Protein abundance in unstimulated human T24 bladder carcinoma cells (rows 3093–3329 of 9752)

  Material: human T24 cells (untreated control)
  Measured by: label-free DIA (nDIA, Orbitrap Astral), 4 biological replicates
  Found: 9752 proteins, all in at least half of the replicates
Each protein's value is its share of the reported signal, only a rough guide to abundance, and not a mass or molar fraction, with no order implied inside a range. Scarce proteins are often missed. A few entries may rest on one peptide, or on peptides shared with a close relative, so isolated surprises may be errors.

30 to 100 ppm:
  AATF
  ABCB4
  ABRAXAS2
  ACAP2
  AFAP1
  AFG2B
  AIDA
  AK6
  AKR1B10
  AKT1
  AP1S2
  ASCC2
  ATP2B3
  AUP1
  BCAR1
  BCKDK
  BCR
  BET1
  BICD2
  BID
  BST2
  C5orf22
  C8orf33
  CCDC86
  CCDC93
  CCNK
  CDC123
  CDC42EP1
  CDK9
  CEBPB
  CEP131
  CHID1
  CHMP7
  CHTF18
  CIT
  CLIP1
  COA3
  COG5
  COMMD4
  COMMD7
  COX6B1
  CWC22
  DBR1
  DCAF13
  DCAF7
  DDI2
  DDX51
  DHPS
  DHX16
  DHX38
  DHX57
  DIMT1
  DNAJB6
  DYNLT1
  EI24
  EIF2AK4
  EIPR1
  EPN2
  ERLEC1
  ESF1
  EXOSC1
  FAM107B
  FAM114A2
  FAM200B
  FBXO7
  FKBP8
  FLYWCH1
  FLYWCH2
  FNTB
  FSTL1
  FXN
  GAS6
  GBP1
  GLRX
  GLUL
  GM2A
  GOLGA3
  GOLGA7
  GOPC
  GPHN
  GTF3C5
  HELLS
  HOOK3
  HSBP1
  HSDL1
  ICAM1
  IER5
  IFI35
  IKBKB
  INTS13
  INTS7
  ITPK1
  KDM3B
  KIF22
  KIF4A
  KRAS
  LAMTOR2
  LANCL2
  LGSN
  LIMCH1
  LMAN2L
  LRRC8C
  LRSAM1
  LTV1
  LYAR
  LZTFL1
  MDN1
  MED1
  MED15
  MEPCE
  METTL5
  MFN2
  MICAL2
  MMTAG2
  MOXD1
  MPRIP
  MRPL10
  MRPL13
  MRPL16
  MRPL27
  MRPL34
  MRPS25
  MRPS26
  MTR
  MYO5A
  NADK2
  NDUFA2
  NELFA
  NF2
  NFKB1
  NIBAN1
  NIT1
  NR3C1
  NUDT1
  PAK4
  PAM16
  PARD3
  PDP1
  PDZD11
  PELO
  PLS1
  PNPO
  POLD3
  POLR2C
  POLR3C
  POM121C
  POP1
  PPAN
  PPIL1
  PPM1A
  PPM1B
  PPP2R2D
  PPP6C
  PRC1
  PRKAB1
  PRKAR2B
  PRPF38A
  PRPF38B
  PTPN14
  PTRHD1
  PXMP4
  RAF1
  RAP2B
  RBM34
  RBPJ
  RCOR3
  RDH14
  RFX1
  RNF40
  RRAGB
  SAC3D1
  SERPINB9
  SERPINE1
  SFT2D3
  SKIC3
  SLC1A4
  SLC30A7
  SLC43A3
  SMAP
  SMARCA1
  SNX4
  SPAG7
  SRGAP2
  SRP19
  SRXN1
  SSH3
  SSU72
  STAU2
  STK3
  STK38
  STOM
  STRIP1
  STX4
  STX6
  SVIP
  SZRD1
  TAB1
  TAOK1
  TBC1D13
  TBC1D24
  TBL1X
  TCEAL3
  TEAD1
  TERF2IP
  TEX10
  TFB1M
  TIMM22
  TIMM8A
  TMA16
  TMEM14C
  TOLLIP
  TOM1L1
  TPRKB
  TRMT5
  TUBGCP3
  TXNDC9
  UBA5
  UBE2G1
  UBE2S
  UBE4B
  UBL5
  UBR7
  UNG
  UPF3B
  USP47
  VPS28
  VPS45
  WASHC3
  WDHD1
  WDR44
  WDR46
  WDR70
  WDR74
  WWP1
  XRN1
  YEATS4
  ZCCHC8